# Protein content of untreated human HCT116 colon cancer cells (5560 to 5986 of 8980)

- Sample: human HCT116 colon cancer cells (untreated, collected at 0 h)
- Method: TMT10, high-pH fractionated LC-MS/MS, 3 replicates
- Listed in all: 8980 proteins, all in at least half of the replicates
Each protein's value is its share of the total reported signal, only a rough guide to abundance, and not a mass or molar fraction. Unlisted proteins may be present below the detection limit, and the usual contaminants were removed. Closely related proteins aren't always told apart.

rank,symbol,protein id,share (ppm),detected in
5560,FGFR1OP2,Q9NVK5,15,3/3
5561,TMEM181,Q9P2C4,15,3/3
5562,GGCX,P38435,15,3/3
5563,MMP15,P51511,15,3/3
5564,FBXW5,Q969U6,15,3/3
5565,HSD17B7,P56937,15,3/3
5566,CASP8AP2,Q9UKL3,15,3/3
5567,SDCCAG8,Q86SQ7,15,3/3
5568,IGF2,P01344,15,3/3
5569,TBL1X,O60907,15,3/3
5570,SMPDL3B,Q92485,15,3/3
5571,PDLIM3,Q53GG5,15,3/3
5572,TAGLN3,Q9UI15,15,3/3
5573,LSM3,P62310,15,3/3
5574,PXK,Q7Z7A4,15,3/3
5575,CEP41,Q9BYV8,15,3/3
5576,TAPBP,O15533,15,3/3
5577,PAGE5,Q96GU1,15,3/3
5578,C8orf82,Q6P1X6,15,3/3
5579,SUMF1,Q8NBK3,15,3/3
5580,TIMM10,P62072,14,3/3
5581,COMMD5,Q9GZQ3,14,3/3
5582,LIAS,O43766,14,3/3
5583,DNAJC6,O75061,14,3/3
5584,SLC35A1,P78382,14,3/3
5585,RAVER2,Q9HCJ3,14,3/3
5586,DROSHA,Q9NRR4,14,3/3
5587,TAP1,Q03518,14,3/3
5588,LACTB,P83111,14,3/3
5589,TMEM245,Q9H330,14,3/3
5590,GLRX2,Q9NS18,14,3/3
5591,PTBP2,Q9UKA9,14,3/3
5592,FHL1,Q13642,14,3/3
5593,MIA,Q16674,14,3/3
5594,ADNP2,Q6IQ32,14,3/3
5595,RBM47,A0AV96,14,3/3
5596,PIAS2,O75928,14,3/3
5597,TLE1,Q04724,14,3/3
5598,PRKCE,Q02156,14,3/3
5599,ULBP3,Q9BZM4,14,3/3
5600,CBX6,O95503,14,3/3
5601,EP300,Q09472,14,3/3
5602,SLIT3,O75094,14,2/3
5603,TAF1B,Q53T94,14,3/3
5604,PSMB8,P28062,14,3/3
5605,YIPF1,Q9Y548,14,3/3
5606,MPP2,Q14168,14,3/3
5607,FBXO21,O94952,14,3/3
5608,KDM6A,O15550,14,3/3
5609,FARP2,O94887,14,3/3
5610,TFAP2C,Q92754,14,3/3
5611,PHRF1,Q9P1Y6,14,3/3
5612,GRN,P28799,14,3/3
5613,RNASEH1,O60930,14,3/3
5614,MND1,Q9BWT6,14,3/3
5615,CARD19,Q96LW7,14,3/3
5616,ZHX2,Q9Y6X8,14,3/3
5617,TAF6L,Q9Y6J9,14,3/3
5618,SECISBP2L,Q93073,14,3/3
5619,REEP6,Q96HR9,14,3/3
5620,PATJ,Q8NI35,14,3/3
5621,SEMA3C,Q99985,14,3/3
5622,CHSY1,Q86X52,14,3/3
5623,ERO1B,Q86YB8,14,3/3
5624,UBE2F,Q969M7,14,3/3
5625,EXOG,Q9Y2C4,14,3/3
5626,PDZD11,Q5EBL8,14,3/3
5627,CNNM3,Q8NE01,14,3/3
5628,ING1,Q9UK53,14,3/3
5629,RCHY1,Q96PM5,14,3/3
5630,PCDH11X/PCDH11Y,Q9BZA7,14,2/3
5631,POLR2I,P36954,14,3/3
5632,MOCS2,O96007,14,3/3
5633,SQLE,Q14534,14,3/3
5634,IFT88,Q13099,14,3/3
5635,UNC93B1,Q9H1C4,14,3/3
5636,NEIL2,Q969S2,14,3/3
5637,NME3,Q13232,14,3/3
5638,VKORC1,Q9BQB6,14,3/3
5639,MTMR10,Q9NXD2,14,3/3
5640,ZCCHC9,Q8N567,14,3/3
5641,CARHSP1,Q9Y2V2,14,3/3
5642,SCYL3,Q8IZE3,14,3/3
5643,NDUFB11,Q9NX14,14,3/3
5644,TMED1,Q13445,14,3/3
5645,FAM204A,Q9H8W3,14,3/3
5646,SAPCD2,Q86UD0,14,3/3
5647,POMGNT1,Q8WZA1,14,3/3
5648,B9D1,Q9UPM9,14,2/3
5649,TOR3A,Q9H497,14,3/3
5650,MAFK,O60675,14,3/3
5651,TOM1L1,O75674,14,3/3
5652,EPHB4,P54760,14,3/3
5653,CIR1,Q86X95,14,3/3
5654,ABL2,P42684,14,3/3
5655,CCNT2,O60583,14,3/3
5656,VPS37C,A5D8V6,14,3/3
5657,EPB41L5,Q9HCM4,14,3/3
5658,SUDS3,Q9H7L9,14,3/3
5659,CAV2,P51636,14,3/3
5660,COL4A1,P02462,14,3/3
5661,RAB32,Q13637,14,3/3
5662,SERF2,P84101,14,3/3
5663,KDM5B,Q9UGL1,14,3/3
5664,PRKAB1,Q9Y478,14,3/3
5665,LRRC20,Q8TCA0,14,3/3
5666,MUL1,Q969V5,14,3/3
5667,MOSPD1,Q9UJG1,14,3/3
5668,PRNP,P04156,14,3/3
5669,KLHL42,Q9P2K6,14,3/3
5670,KLHL36,Q8N4N3,14,3/3
5671,ELF2,Q15723,14,3/3
5672,MT-ATP6,P00846,14,3/3
5673,IFRD1,O00458,14,3/3
5674,DOCK6,Q96HP0,14,3/3
5675,AZI2,Q9H6S1,14,3/3
5676,AMACR,Q9UHK6,14,3/3
5677,UBP1,Q9NZI7,14,3/3
5678,AGRN,O00468,14,3/3
5679,UBE2G2,P60604,14,3/3
5680,C1orf122,Q6ZSJ8,14,3/3
5681,SSH3,Q8TE77,14,3/3
5682,AHDC1,Q5TGY3,14,3/3
5683,TXNL4B,Q9NX01,14,3/3
5684,MEF2D,Q14814,14,3/3
5685,EFHD1,Q9BUP0,14,3/3
5686,SLC25A10,Q9UBX3,14,3/3
5687,MAOA,P21397,14,3/3
5688,BCAT1,P54687,14,3/3
5689,PRKAR2B,P31323,14,3/3
5690,WDR35,Q9P2L0,14,3/3
5691,ZMIZ1,Q9ULJ6,14,3/3
5692,ANAPC10,Q9UM13,14,3/3
5693,CENPS,Q8N2Z9,14,3/3
5694,NEBL,O76041,14,3/3
5695,ATXN3,P54252,13,3/3
5696,LRCH4,O75427,13,3/3
5697,ZNF668,Q96K58,13,3/3
5698,MTBP,Q96DY7,13,3/3
5699,UBE3B,Q7Z3V4,13,3/3
5700,UBE2L6,O14933,13,3/3
5701,CREB1,P16220,13,3/3
5702,RAB6B,Q9NRW1,13,3/3
5703,XRCC3,O43542,13,3/3
5704,DYM,Q7RTS9,13,3/3
5705,BLTP2,Q14667,13,3/3
5706,CENPM,Q9NSP4,13,3/3
5707,RCOR3,Q9P2K3,13,3/3
5708,TIMP2,P16035,13,3/3
5709,GTF2A1,P52655,13,3/3
5710,SLC20A2,Q08357,13,3/3
5711,RNPC3,Q96LT9,13,3/3
5712,TAF8,Q7Z7C8,13,3/3
5713,NAB1,Q13506,13,3/3
5714,IGFBP3,P17936,13,3/3
5715,TSPAN6,O43657,13,3/3
5716,APOBEC3F,Q8IUX4,13,3/3
5717,CHST14,Q8NCH0,13,3/3
5718,CRIPT,Q9P021,13,3/3
5719,RNF141,Q8WVD5,13,3/3
5720,ID1,P41134,13,3/3
5721,PLPP2,O43688,13,3/3
5722,EPC2,Q52LR7,13,3/3
5723,AGO3,Q9H9G7,13,3/3
5724,HDHD3,Q9BSH5,13,3/3
5725,MRFAP1,Q9Y605,13,3/3
5726,TRAPPC1,Q9Y5R8,13,3/3
5727,MKKS,Q9HB66,13,3/3
5728,WDSUB1,Q8N9V3,13,3/3
5729,ZNF512B,Q96KM6,13,3/3
5730,RMI1,Q9H9A7,13,3/3
5731,BCKDK,O14874,13,3/3
5732,ACOT8,O14734,13,3/3
5733,KGD4,P82909,13,3/3
5734,COQ7,Q99807,13,3/3
5735,DNMT3A,Q9Y6K1,13,3/3
5736,ZHX1,Q9UKY1,13,3/3
5737,FBXO6,Q9NRD1,13,3/3
5738,GTPBP2,Q9BX10,13,3/3
5739,NAA38,Q9BRA0,13,3/3
5740,ISOC2,Q96AB3,13,3/3
5741,WDR54,Q9H977,13,3/3
5742,TSC1,Q92574,13,3/3
5743,ZFYVE9,O95405,13,3/3
5744,IFT122,Q9HBG6,13,3/3
5745,UBE2D1/UBE2D4,P51668,13,3/3
5746,NFATC3,Q12968,13,3/3
5747,LYRM2,Q9NU23,13,3/3
5748,IPPK,Q9H8X2,13,3/3
5749,PRXL2A,Q9BRX8,13,3/3
5750,AP4B1,Q9Y6B7,13,3/3
5751,HEATR5A,Q86XA9,13,3/3
5752,ARL5B,Q96KC2,13,3/3
5753,PTTG1IP,P53801,13,3/3
5754,KDM2B,Q8NHM5,13,3/3
5755,PHC3,Q8NDX5,13,3/3
5756,ATAD5,Q96QE3,13,3/3
5757,FAM76B,Q5HYJ3,13,3/3
5758,UBIAD1,Q9Y5Z9,13,3/3
5759,B3GLCT,Q6Y288,13,3/3
5760,RAB34,Q9BZG1,13,3/3
5761,GNB1L,Q9BYB4,13,3/3
5762,TLCD3A,Q8TBR7,13,3/3
5763,IRS1,P35568,13,3/3
5764,CCDC9B,Q6ZUT6,13,3/3
5765,PHKA2,P46019,13,3/3
5766,SDHD,O14521,13,3/3
5767,STAT5B,P51692,13,3/3
5768,DNAL1,Q4LDG9,13,3/3
5769,FPGT,O14772,13,3/3
5770,C2orf76,Q3KRA6,13,3/3
5771,KDM1B,Q8NB78,13,3/3
5772,WASHC3,Q9Y3C0,13,3/3
5773,SNX21,Q969T3,13,3/3
5774,RAP1B,P61224,13,3/3
5775,YPEL5,P62699,13,3/3
5776,PDE4B,Q07343,13,3/3
5777,MED25,Q71SY5,13,3/3
5778,DGKZ,Q13574,13,3/3
5779,TARBP2,Q15633,13,3/3
5780,SUV39H1,O43463,13,3/3
5781,AGPAT2,O15120,13,3/3
5782,JPH1,Q9HDC5,13,3/3
5783,MSL1,Q68DK7,13,3/3
5784,CDAN1,Q8IWY9,13,3/3
5785,TTC9C,Q8N5M4,13,3/3
5786,SARM1,Q6SZW1,13,3/3
5787,MIS12,Q9H081,13,3/3
5788,NFIX,Q14938,13,3/3
5789,ERICH5,Q6P6B1,13,3/3
5790,ICE1,Q9Y2F5,13,3/3
5791,NUDT16,Q96DE0,13,3/3
5792,NAA40,Q86UY6,13,3/3
5793,PPP2R3A,Q06190,13,3/3
5794,ACP6,Q9NPH0,13,3/3
5795,TNFRSF10B,O14763,13,3/3
5796,DYNC2I2,Q96EX3,13,3/3
5797,IFT70A,Q86WT1,13,3/3
5798,UBL7,Q96S82,13,3/3
5799,LZTR1,Q8N653,13,3/3
5800,BAG1,Q99933,13,3/3
5801,AP5Z1,O43299,13,3/3
5802,XPR1,Q9UBH6,13,3/3
5803,DCP2,Q8IU60,13,3/3
5804,UNC13B,O14795,13,3/3
5805,TNRC18,O15417,13,3/3
5806,UNC119,Q13432,13,3/3
5807,TGFBI,Q15582,13,3/3
5808,TDP2,O95551,13,3/3
5809,TIPIN,Q9BVW5,13,3/3
5810,MYLK,Q15746,13,3/3
5811,TSR3,Q9UJK0,13,3/3
5812,TMEM41A,Q96HV5,13,3/3
5813,DPAGT1,Q9H3H5,13,3/3
5814,AP5M1,Q9H0R1,13,3/3
5815,PRKAB2,O43741,13,3/3
5816,MYEF2,Q9P2K5,13,3/3
5817,TCP11L1,Q9NUJ3,13,3/3
5818,SIGMAR1,Q99720,13,3/3
5819,GALNS,P34059,13,3/3
5820,METTL18,O95568,13,3/3
5821,TAF5L,O75529,13,3/3
5822,SIRT2,Q8IXJ6,13,3/3
5823,SELENOH,Q8IZQ5,13,3/3
5824,CRTC2,Q53ET0,13,3/3
5825,SP140L,Q9H930,13,3/3
5826,COX19,Q49B96,13,3/3
5827,CLYBL,Q8N0X4,13,3/3
5828,PEX6,Q13608,13,3/3
5829,WDR83,Q9BRX9,13,3/3
5830,GMPR,P36959,13,3/3
5831,TBC1D8,O95759,13,3/3
5832,ABCB6,Q9NP58,13,3/3
5833,GOSR2,O14653,13,3/3
5834,COMMD6,Q7Z4G1,12,3/3
5835,PHAF1,Q9BSU1,12,3/3
5836,RAB11FIP5,Q9BXF6,12,3/3
5837,SEMA4C,Q9C0C4,12,3/3
5838,APPBP2,Q92624,12,3/3
5839,AMMECR1L,Q6DCA0,12,3/3
5840,MANBA,O00462,12,3/3
5841,EGFL7,Q9UHF1,12,3/3
5842,COX7A2,P14406,12,3/3
5843,CTDSP1,Q9GZU7,12,3/3
5844,ITFG1,Q8TB96,12,3/3
5845,RAB8B,Q92930,12,3/3
5846,ACAD8,Q9UKU7,12,3/3
5847,SLC38A5,Q8WUX1,12,3/3
5848,ZNF706,Q9Y5V0,12,3/3
5849,TMEM230,Q96A57,12,3/3
5850,ZHX3,Q9H4I2,12,3/3
5851,NDUFB1,O75438,12,3/3
5852,CEP192,Q8TEP8,12,3/3
5853,HEMK2,Q9Y5N5,12,3/3
5854,STARD13,Q9Y3M8,12,3/3
5855,MTHFSD,Q2M296,12,3/3
5856,DCAF11,Q8TEB1,12,3/3
5857,MLPH,Q9BV36,12,3/3
5858,CCPG1,Q9ULG6,12,3/3
5859,THUMPD2,Q9BTF0,12,3/3
5860,SENP8,Q96LD8,12,3/3
5861,FIRRM,Q9NSG2,12,3/3
5862,SCML2,Q9UQR0,12,3/3
5863,MAP2K6,P52564,12,3/3
5864,CORO2B,Q9UQ03,12,3/3
5865,SENP1,Q9P0U3,12,3/3
5866,FAAP100,Q0VG06,12,3/3
5867,DCAF12,Q5T6F0,12,3/3
5868,PRKAR1B,P31321,12,3/3
5869,FAM76A,Q8TAV0,12,3/3
5870,COQ3,Q9NZJ6,12,3/3
5871,PANK3,Q9H999,12,3/3
5872,ATP11C,Q8NB49,12,3/3
5873,RMND5B,Q96G75,12,3/3
5874,MTFMT,Q96DP5,12,3/3
5875,PIP4P1,Q86T03,12,3/3
5876,ZCCHC4,Q9H5U6,12,3/3
5877,SH3TC1,Q8TE82,12,3/3
5878,CDC25C,P30307,12,3/3
5879,PRKCZ,Q05513,12,3/3
5880,MTARC2,Q969Z3,12,3/3
5881,GSPT2,Q8IYD1,12,3/3
5882,C3orf38,Q5JPI3,12,3/3
5883,CARMIL2,Q6F5E8,12,3/3
5884,VGF,O15240,12,3/3
5885,RSPRY1,Q96DX4,12,3/3
5886,TMX4,Q9H1E5,12,3/3
5887,ZBTB10,Q96DT7,12,3/3
5888,SDHC,Q99643,12,3/3
5889,KIAA1191,Q96A73,12,3/3
5890,KBTBD7,Q8WVZ9,12,3/3
5891,RUNDC1,Q96C34,12,3/3
5892,LARP6,Q9BRS8,12,3/3
5893,SELENOK,Q9Y6D0,12,3/3
5894,HOXB4,P17483,12,3/3
5895,RFX5,P48382,12,3/3
5896,ELP5,Q8TE02,12,3/3
5897,MZT2A,Q6P582,12,3/3
5898,PLSCR1,O15162,12,3/3
5899,DDA1,Q9BW61,12,3/3
5900,PARP9,Q8IXQ6,12,3/3
5901,CCDC174,Q6PII3,12,3/3
5902,SLC25A33,Q9BSK2,12,3/3
5903,CNOT8,Q9UFF9,12,3/3
5904,KIAA0930,Q6ICG6,12,3/3
5905,RC3H2,Q9HBD1,12,3/3
5906,NRIP1,P48552,12,3/3
5907,ERCC1,P07992,12,3/3
5908,IFT25,Q9Y547,12,3/3
5909,CCDC117,Q8IWD4,12,3/3
5910,SMAP1,Q8IYB5,12,3/3
5911,CYB5A,P00167,12,3/3
5912,INTS15,Q96N11,12,3/3
5913,ENG,P17813,12,3/3
5914,ERICH1,Q86X53,12,3/3
5915,ZNF629,Q9UEG4,12,3/3
5916,POMGNT2,Q8NAT1,12,3/3
5917,USF2,Q15853,12,3/3
5918,GATD1,Q8NB37,12,3/3
5919,MRS2,Q9HD23,12,3/3
5920,ANKIB1,Q9P2G1,12,3/3
5921,C1GALT1C1,Q96EU7,12,3/3
5922,MPC2,O95563,12,3/3
5923,HECTD4,Q9Y4D8,12,3/3
5924,NMNAT1,Q9HAN9,12,3/3
5925,NEGR1,Q7Z3B1,12,3/3
5926,AFAP1L2,Q8N4X5,12,3/3
5927,PRMT9,Q6P2P2,12,3/3
5928,MTFR1,Q15390,12,3/3
5929,BRPF3,Q9ULD4,12,3/3
5930,KDM5A,P29375,12,3/3
5931,NBR1,Q14596,12,3/3
5932,DECR2,Q9NUI1,12,3/3
5933,TRPV2,Q9Y5S1,12,3/3
5934,MLLT10,P55197,12,3/3
5935,ALMS1,Q8TCU4,12,3/3
5936,ALKBH3,Q96Q83,12,3/3
5937,CMC1,Q7Z7K0,12,3/3
5938,ENDOG,Q14249,12,3/3
5939,ATG2A,Q2TAZ0,12,3/3
5940,PBX2,P40425,12,3/3
5941,NECTIN3,Q9NQS3,12,3/3
5942,FLVCR1,Q9Y5Y0,12,3/3
5943,STK32C,Q86UX6,12,3/3
5944,DHRS1,Q96LJ7,12,3/3
5945,PFKFB4,Q16877,12,3/3
5946,PFDN4,Q9NQP4,12,3/3
5947,RAB3D,O95716,12,3/3
5948,CPAP,Q9HC77,12,3/3
5949,SAC3D1,A6NKF1,12,3/3
5950,CST3,P01034,12,3/3
5951,ZNF346,Q9UL40,12,3/3
5952,MEX3A,A1L020,12,3/3
5953,WASF1,Q92558,12,3/3
5954,H6PD,O95479,12,3/3
5955,RTN3,O95197,12,3/3
5956,FAM133B,Q5BKY9,12,3/3
5957,ARHGEF40,Q8TER5,11,3/3
5958,VMA21,Q3ZAQ7,11,3/3
5959,CDCA3,Q99618,11,3/3
5960,RUFY2,Q8WXA3,11,3/3
5961,CAMK1,Q14012,11,3/3
5962,SFXN2,Q96NB2,11,3/3
5963,MSL2,Q9HCI7,11,3/3
5964,TSPAN13,O95857,11,3/3
5965,SEC14L4,Q9UDX3,11,3/3
5966,CCDC88C,Q9P219,11,3/3
5967,MAML3,Q96JK9,11,3/3
5968,RAC2,P15153,11,3/3
5969,ZFYVE1,Q9HBF4,11,3/3
5970,MTIF3,Q9H2K0,11,3/3
5971,RUSC2,Q8N2Y8,11,3/3
5972,OVCA2,Q8WZ82,11,3/3
5973,PIMREG,Q9BSJ6,11,3/3
5974,ATPAF2,Q8N5M1,11,3/3
5975,ZFYVE19,Q96K21,11,3/3
5976,ACOT13,Q9NPJ3,11,3/3
5977,RNF5,Q99942,11,3/3
5978,LARGE2,Q8N3Y3,11,3/3
5979,PCGF2,P35227,11,3/3
5980,FOXO3,O43524,11,3/3
5981,SLC1A4,P43007,11,3/3
5982,CPVL,Q9H3G5,11,3/3
5983,AMDHD2,Q9Y303,11,3/3
5984,DPP8,Q6V1X1,11,3/3
5985,NCOA7,Q8NI08,11,3/3
5986,CPTP,Q5TA50,11,3/3